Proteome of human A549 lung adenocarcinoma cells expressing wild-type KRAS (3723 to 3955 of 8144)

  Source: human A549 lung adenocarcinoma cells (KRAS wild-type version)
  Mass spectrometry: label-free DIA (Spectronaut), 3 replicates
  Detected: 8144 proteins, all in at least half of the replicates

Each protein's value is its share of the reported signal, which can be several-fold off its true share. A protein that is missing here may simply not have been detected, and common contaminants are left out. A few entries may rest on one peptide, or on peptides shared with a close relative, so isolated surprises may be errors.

  SPAST (Spastin) [28 ppm]
  HSPG2 (Basement membrane-specific heparan sulfate proteoglycan core protein) [28 ppm]
  DMXL1 (DmX-like protein 1) [28 ppm]
  DTD2 (D-aminoacyl-tRNA deacylase 2) [28 ppm]
  NME7 (Nucleoside diphosphate kinase homolog 7) [28 ppm]
  GLTP (Glycolipid transfer protein) [28 ppm]
  KIF1C (Kinesin-like protein KIF1C) [28 ppm]
  TBL1XR1 (F-box-like/WD repeat-containing protein TBL1XR1) [28 ppm]
  ZWINT (Outer kinetochore KNL1 complex subunit ZWINT) [28 ppm]
  SPINT2 (Kunitz-type protease inhibitor 2) [28 ppm]
  MARS2 (Methionine--tRNA ligase, mitochondrial) [28 ppm]
  KIF3B (Kinesin-like protein KIF3B) [28 ppm]
  PCIF1 (mRNA (2'-O-methyladenosine-N(6)-)-methyltransferase) [28 ppm]
  FGF2 (Fibroblast growth factor 2) [28 ppm]
  FBXO9 (F-box only protein 9) [28 ppm]
  PRC1 (Protein regulator of cytokinesis 1) [28 ppm]
  TFB1M (Dimethyladenosine transferase 1, mitochondrial) [28 ppm]
  ACBD6 (Acyl-CoA-binding domain-containing protein 6) [28 ppm]
  UNC79 (Protein unc-79 homolog) [28 ppm]
  SOS1 (Son of sevenless homolog 1) [28 ppm]
  LUZP1 (Leucine zipper protein 1) [28 ppm]
  TPMT (Thiopurine S-methyltransferase) [28 ppm]
  DCBLD1 (Discoidin, CUB and LCCL domain-containing protein 1) [28 ppm]
  TNFRSF10A (Tumor necrosis factor receptor superfamily member 10A) [28 ppm]
  GLCE (D-glucuronyl C5-epimerase) [28 ppm]
  TRIM5 (Tripartite motif-containing protein 5) [28 ppm]
  EHBP1L1 (EH domain-binding protein 1-like protein 1) [28 ppm]
  CDS2 (Phosphatidate cytidylyltransferase 2) [28 ppm]
  OPTN (Optineurin) [28 ppm]
  SIRT1 (NAD-dependent protein deacetylase sirtuin-1) [28 ppm]
  ZC3H7B (Zinc finger CCCH domain-containing protein 7B) [28 ppm]
  RAB2B (Ras-related protein Rab-2B) [28 ppm]
  MPHOSPH10 (U3 small nucleolar ribonucleoprotein protein MPP10) [28 ppm]
  OSBPL11 (Oxysterol-binding protein-related protein 11) [28 ppm]
  LRSAM1 (E3 ubiquitin-protein ligase LRSAM1) [28 ppm]
  BRK1 (Protein BRICK1) [28 ppm]
  ZC3H4 (Zinc finger CCCH domain-containing protein 4) [28 ppm]
  CD99 (CD99 antigen) [28 ppm]
  SNRPGP15 (Putative small nuclear ribonucleoprotein G-like protein 15) [28 ppm]
  GALK2 (N-acetylgalactosamine kinase) [28 ppm]
  UBL5 (Ubiquitin-like protein 5) [28 ppm]
  NADK2 (NAD kinase 2, mitochondrial) [28 ppm]
  AP1S3 (AP-1 complex subunit sigma-3) [27 ppm]
  RIPK1 (Receptor-interacting serine/threonine-protein kinase 1) [27 ppm]
  LRWD1 (Leucine-rich repeat and WD repeat-containing protein 1) [27 ppm]
  TRAPPC5 (Trafficking protein particle complex subunit 5) [27 ppm]
  IGSF3 (Immunoglobulin superfamily member 3) [27 ppm]
  PTGR3 (Prostaglandin reductase 3) [27 ppm]
  MYO19 (Unconventional myosin-XIX) [27 ppm]
  TSPAN31 (Tetraspanin-31) [27 ppm]
  ATP6AP2 (Renin receptor) [27 ppm]
  GID8 (Glucose-induced degradation protein 8 homolog) [27 ppm]
  MYO5A (Unconventional myosin-Va) [27 ppm]
  SMNDC1 (Survival of motor neuron-related-splicing factor 30) [27 ppm]
  CRIP1 (Cysteine-rich protein 1) [27 ppm]
  LMO7 (LIM domain only protein 7) [27 ppm]
  TSPAN6 (Tetraspanin-6) [27 ppm]
  NIT1 (Deaminated glutathione amidase) [27 ppm]
  IGF2BP2 (Insulin-like growth factor 2 mRNA-binding protein 2) [27 ppm]
  INTS14 (Integrator complex subunit 14) [27 ppm]
  TRMT1 (tRNA (guanine(26)-N(2))-dimethyltransferase) [27 ppm]
  DUS3L (tRNA-dihydrouridine(47) synthase [NAD(P)(+)]-like) [27 ppm]
  NUDT16L1 (Tudor-interacting repair regulator protein) [27 ppm]
  INTS1 (Integrator complex subunit 1) [27 ppm]
  STARD3NL (STARD3 N-terminal-like protein) [27 ppm]
  RABGEF1 (Rab5 GDP/GTP exchange factor) [27 ppm]
  FNBP4 (Formin-binding protein 4) [27 ppm]
  DPH5 (Diphthine methyl ester synthase) [27 ppm]
  CALB2 (Calretinin) [27 ppm]
  LRRC8C (Volume-regulated anion channel subunit LRRC8C) [27 ppm]
  NT5DC3 (5'-nucleotidase domain-containing protein 3) [27 ppm]
  SUPT4H1 (Transcription elongation factor SPT4) [27 ppm]
  MRPL35 (Large ribosomal subunit protein bL35m) [27 ppm]
  RNF25 (E3 ubiquitin-protein ligase RNF25) [27 ppm]
  DENND4C (DENN domain-containing protein 4C) [27 ppm]
  PEX16 (Peroxisomal membrane protein PEX16) [27 ppm]
  SEPTIN8 (Septin-8) [27 ppm]
  RAF1 (RAF proto-oncogene serine/threonine-protein kinase) [27 ppm]
  ADD2 (Beta-adducin) [27 ppm]
  PCTP (Phosphatidylcholine transfer protein) [27 ppm]
  TTPAL (Alpha-tocopherol transfer protein-like) [27 ppm]
  HNRNPLL (Heterogeneous nuclear ribonucleoprotein L-like) [27 ppm]
  C5orf22 (UPF0489 protein C5orf22) [27 ppm]
  NFYC (Nuclear transcription factor Y subunit gamma) [27 ppm]
  DEGS1 (Sphingolipid delta(4)-desaturase DES1) [27 ppm]
  COQ6 (Ubiquinone biosynthesis monooxygenase COQ6, mitochondrial) [27 ppm]
  PLRG1 (Pleiotropic regulator 1) [27 ppm]
  PRPF39 (Pre-mRNA-processing factor 39) [27 ppm]
  NUDT19 (Acyl-coenzyme A diphosphatase NUDT19) [27 ppm]
  HLA-B (HLA class I histocompatibility antigen, B alpha chain) [27 ppm]
  DPCD (Protein DPCD) [27 ppm]
  RGL2 (Ral guanine nucleotide dissociation stimulator-like 2) [27 ppm]
  LIN7C (Protein lin-7 homolog C) [27 ppm]
  DNAJC17 (DnaJ homolog subfamily C member 17) [27 ppm]
  XRN1 (5'-3' exoribonuclease 1) [27 ppm]
  NMRAL1 (NmrA-like family domain-containing protein 1) [27 ppm]
  SLC22A3 (Solute carrier family 22 member 3) [27 ppm]
  SIPA1L3 (Signal-induced proliferation-associated 1-like protein 3) [27 ppm]
  ARFGAP3 (ADP-ribosylation factor GTPase-activating protein 3) [27 ppm]
  AKAP9 (A-kinase anchor protein 9) [27 ppm]
  LAMTOR2 (Ragulator complex protein LAMTOR2) [27 ppm]
  CHD8 (Chromodomain-helicase-DNA-binding protein 8) [27 ppm]
  TGOLN2 (Trans-Golgi network integral membrane protein 2) [27 ppm]
  PALB2 (Partner and localizer of BRCA2) [27 ppm]
  NADSYN1 (Glutamine-dependent NAD(+) synthetase) [27 ppm]
  DCAF1 (DDB1- and CUL4-associated factor 1) [27 ppm]
  ZCRB1 (Zinc finger CCHC-type and RNA-binding motif-containing protein 1) [27 ppm]
  SMCR8 (Guanine nucleotide exchange protein SMCR8) [27 ppm]
  TMEM131 (Transmembrane protein 131) [27 ppm]
  RBM27 (RNA-binding protein 27) [27 ppm]
  DISP2 (Protein dispatched homolog 2) [27 ppm]
  GTPBP1 (GTP-binding protein 1) [27 ppm]
  ANKZF1 (tRNA endonuclease ANKZF1) [27 ppm]
  RTF2 (Replication termination factor 2) [27 ppm]
  MICU1 (Calcium uptake protein 1, mitochondrial) [27 ppm]
  DDHD2 (Triacylglycerol hydrolase DDHD2) [27 ppm]
  ERCC1 (DNA excision repair protein ERCC-1) [27 ppm]
  NUMBL (Numb-like protein) [27 ppm]
  STBD1 (Starch-binding domain-containing protein 1) [26 ppm]
  SON (Protein SON) [26 ppm]
  TIMM29 (Mitochondrial import inner membrane translocase subunit Tim29) [26 ppm]
  REEP4 (Receptor expression-enhancing protein 4) [26 ppm]
  MBD3 (Methyl-CpG-binding domain protein 3) [26 ppm]
  BUB1B (Mitotic checkpoint serine/threonine-protein kinase BUB1 beta) [26 ppm]
  MORF4L2 (Mortality factor 4-like protein 2) [26 ppm]
  SNX8 (Sorting nexin-8) [26 ppm]
  RAD51C (DNA repair protein RAD51 homolog 3) [26 ppm]
  SLC9A6 (Sodium/hydrogen exchanger 6) [26 ppm]
  SMTN (Smoothelin) [26 ppm]
  TRIO (Triple functional domain protein) [26 ppm]
  CHN1 (N-chimaerin) [26 ppm]
  DERPC (Decreased expression in renal and prostate cancer protein) [26 ppm]
  RDH13 (Retinol dehydrogenase 13) [26 ppm]
  PPM1F (Protein phosphatase 1F) [26 ppm]
  ATP5MJ (ATP synthase F(0) complex subunit j, mitochondrial) [26 ppm]
  RPS21 (Small ribosomal subunit protein eS21) [26 ppm]
  RABEP2 (Rab GTPase-binding effector protein 2) [26 ppm]
  NRF1 (Nuclear respiratory factor 1) [26 ppm]
  MFSD1 (Lysosomal dipeptide transporter MFSD1) [26 ppm]
  RRP9 (U3 small nucleolar RNA-interacting protein 2) [26 ppm]
  HDAC2 (Histone deacetylase 2) [26 ppm]
  FAT1 (Protocadherin Fat 1) [26 ppm]
  ITCH (E3 ubiquitin-protein ligase Itchy homolog) [26 ppm]
  CISD1 (CDGSH iron-sulfur domain-containing protein 1) [26 ppm]
  CADM1 (Cell adhesion molecule 1) [26 ppm]
  SPATS2L (SPATS2-like protein) [26 ppm]
  POLA2 (DNA polymerase alpha subunit B) [26 ppm]
  THOC5 (THO complex subunit 5) [26 ppm]
  ANKRD52 (Serine/threonine-protein phosphatase 6 regulatory ankyrin repeat subunit C) [26 ppm]
  PPIH (Peptidyl-prolyl cis-trans isomerase H) [26 ppm]
  NEMP1 (Nuclear envelope integral membrane protein 1) [26 ppm]
  HMGCL (Hydroxymethylglutaryl-CoA lyase, mitochondrial) [26 ppm]
  RNF31 (E3 ubiquitin-protein ligase RNF31) [26 ppm]
  TMEM209 (Transmembrane protein 209) [26 ppm]
  TP53BP1 (TP53-binding protein 1) [26 ppm]
  MRPL34 (Large ribosomal subunit protein bL34m) [26 ppm]
  PPIL4 (Peptidyl-prolyl cis-trans isomerase-like 4) [26 ppm]
  PXN (Paxillin) [26 ppm]
  NSUN5 (28S rRNA (cytosine-C(5))-methyltransferase) [26 ppm]
  RPS6KA1 (Ribosomal protein S6 kinase alpha-1) [26 ppm]
  UNC13D (Protein unc-13 homolog D) [26 ppm]
  TBL1X (F-box-like/WD repeat-containing protein TBL1X) [26 ppm]
  XPO6 (Exportin-6) [26 ppm]
  SMCHD1 (Structural maintenance of chromosomes flexible hinge domain-containing protein 1) [26 ppm]
  MAP1LC3B2 (Microtubule-associated protein 1 light chain 3 beta 2) [26 ppm]
  HAUS4 (HAUS augmin-like complex subunit 4) [26 ppm]
  MCAT (Malonyl-CoA-acyl carrier protein transacylase, mitochondrial) [26 ppm]
  SFXN4 (Sideroflexin-4) [26 ppm]
  GET1 (Guided entry of tail-anchored proteins factor 1) [26 ppm]
  NUDT3 (Diphosphoinositol polyphosphate phosphohydrolase 1) [26 ppm]
  ATR (Serine/threonine-protein kinase ATR) [26 ppm]
  TMA7 (Translation machinery-associated protein 7) [26 ppm]
  POLR1F (DNA-directed RNA polymerase I subunit RPA43) [26 ppm]
  IL18 (Interleukin-18) [26 ppm]
  MOCS2 [26 ppm]
  TIMM22 (Mitochondrial import inner membrane translocase subunit Tim22) [26 ppm]
  STMN1 (Stathmin) [26 ppm]
  PLK1 (Serine/threonine-protein kinase PLK1) [26 ppm]
  CELSR1 (Cadherin EGF LAG seven-pass G-type receptor 1) [26 ppm]
  PTBP2 (Polypyrimidine tract-binding protein 2) [26 ppm]
  MED24 (Mediator of RNA polymerase II transcription subunit 24) [26 ppm]
  TMEM30A (Cell cycle control protein 50A) [26 ppm]
  PLCL2 (Inactive phospholipase C-like protein 2) [26 ppm]
  TSEN2 (tRNA-splicing endonuclease subunit Sen2) [26 ppm]
  GTF2B (Transcription initiation factor IIB) [26 ppm]
  TNFRSF10B (Tumor necrosis factor receptor superfamily member 10B) [26 ppm]
  LRRC20 (Leucine-rich repeat-containing protein 20) [26 ppm]
  LGALS3BP (Galectin-3-binding protein) [26 ppm]
  ZRANB2 (Zinc finger Ran-binding domain-containing protein 2) [26 ppm]
  NDUFA8 (NADH dehydrogenase [ubiquinone] 1 alpha subcomplex subunit 8) [26 ppm]
  MRPS33 (Small ribosomal subunit protein mS33) [26 ppm]
  COIL (Coilin) [26 ppm]
  GIGYF1 (GRB10-interacting GYF protein 1) [26 ppm]
  MPDZ (Multiple PDZ domain protein) [26 ppm]
  RALGAPB (Ral GTPase-activating protein subunit beta) [25 ppm]
  RNF2 (E3 ubiquitin-protein ligase RING2) [25 ppm]
  BLOC1S2 (Biogenesis of lysosome-related organelles complex 1 subunit 2) [25 ppm]
  AVL9 (Late secretory pathway protein AVL9 homolog) [25 ppm]
  WWP1 (NEDD4-like E3 ubiquitin-protein ligase WWP1) [25 ppm]
  COG2 (Conserved oligomeric Golgi complex subunit 2) [25 ppm]
  STAU2 (Double-stranded RNA-binding protein Staufen homolog 2) [25 ppm]
  KIF15 (Kinesin-like protein KIF15) [25 ppm]
  GNL2 (Nucleolar GTP-binding protein 2) [25 ppm]
  DOCK4 (Dedicator of cytokinesis protein 4) [25 ppm]
  MRPS25 (Small ribosomal subunit protein mS25) [25 ppm]
  RAP2C (Ras-related protein Rap-2c) [25 ppm]
  RCC1L (RCC1-like G exchanging factor-like protein) [25 ppm]
  GPATCH4 (G patch domain-containing protein 4) [25 ppm]
  NAGLU (Alpha-N-acetylglucosaminidase) [25 ppm]
  REEP3 (Receptor expression-enhancing protein 3) [25 ppm]
  LPIN1 (Phosphatidate phosphatase LPIN1) [25 ppm]
  BUD23 (18S rRNA (guanine-N(7))-methyltransferase) [25 ppm]
  RPL7L1 (Ribosomal protein uL30-like) [25 ppm]
  COX7B (Cytochrome c oxidase subunit 7B, mitochondrial) [25 ppm]
  COMTD1 (Catechol O-methyltransferase domain-containing protein 1) [25 ppm]
  SLC11A2 (Natural resistance-associated macrophage protein 2) [25 ppm]
  MT-ND5 (NADH-ubiquinone oxidoreductase chain 5) [25 ppm]
  NIPA2 (Magnesium transporter NIPA2) [25 ppm]
  KCT2 (Keratinocyte-associated transmembrane protein 2) [25 ppm]
  PIK3C3 (Phosphatidylinositol 3-kinase catalytic subunit type 3) [25 ppm]
  STAMBP (STAM-binding protein) [25 ppm]
  TOX4 (TOX high mobility group box family member 4) [25 ppm]
  FANCD2 (Fanconi anemia group D2 protein) [25 ppm]
  RDH10 (Retinol dehydrogenase 10) [25 ppm]
  KCTD15 (BTB/POZ domain-containing protein KCTD15) [25 ppm]
  KRR1 (KRR1 small subunit processome component homolog) [25 ppm]
  NCK1 (SH2/SH3 adapter protein NCK1) [25 ppm]
  AFAP1L2 (Actin filament-associated protein 1-like 2) [25 ppm]
  CARHSP1 (Calcium-regulated heat-stable protein 1) [25 ppm]
  ALDH1L1 (Cytosolic 10-formyltetrahydrofolate dehydrogenase) [25 ppm]
  AGR2 (Anterior gradient protein 2 homolog) [25 ppm]
  UTP25 (U3 small nucleolar RNA-associated protein 25 homolog) [25 ppm]
  CYCS (Cytochrome c) [25 ppm]